Drosophila melanogaster Dmel\CG10413 Solute carrier family 12 member 9 [Q9VJ75]

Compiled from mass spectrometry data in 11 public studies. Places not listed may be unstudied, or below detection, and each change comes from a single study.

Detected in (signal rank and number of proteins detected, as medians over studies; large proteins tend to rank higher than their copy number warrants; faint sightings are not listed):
- S2R+ cells [#1500 of 4200 (1 study)]
- male accessory gland [#890 of 1500 (1 study)]
- female reproductive tract [#1100 of 1700 (1 study)]
- midgut [#1400 of 2400 (1 study)]
- head [#2400 of 5300 (3 studies, 1800 to 2500)]
- prepupa [#2800 of 6900 (1 study)]
- larva [#2800 of 5100 (2 studies)]
- testis [#3000 of 5700 (1 study)]

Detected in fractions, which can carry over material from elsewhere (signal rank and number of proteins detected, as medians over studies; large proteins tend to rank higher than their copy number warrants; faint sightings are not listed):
- S2 cells, lipid droplets [#1200 of 4100 (1 study)]

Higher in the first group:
- POLγ exonuclease-deficient mtDNA mutator vs tamas wild-type control, in fat body of third instar Drosophila melanogaster larvae: 2.8× (n=4)
- P. entomophila infection (16 h) vs uninfected, in dissected guts of adult female Drosophila melanogaster: 1.6× (n=5)